## OXCT1, Succinyl-CoA:3-ketoacid-coenzyme A transferase in Cavia porcellus [A0A286X7M2]

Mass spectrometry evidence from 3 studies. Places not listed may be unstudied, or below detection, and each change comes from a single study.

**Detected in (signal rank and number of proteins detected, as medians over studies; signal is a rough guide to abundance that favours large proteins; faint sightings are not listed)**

  choroid | rank 810 of 6700 (1 study)
  cochlea | rank 400 of 1300 (1 study)
  sclera | rank 920 of 6100 (1 study)
  retina | rank 2400 of 6600 (1 study)

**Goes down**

  aortic constriction plus isoproterenol heart failure vs sham control, in left ventricle free wall of guinea pig hearts: 1.4x (n=4)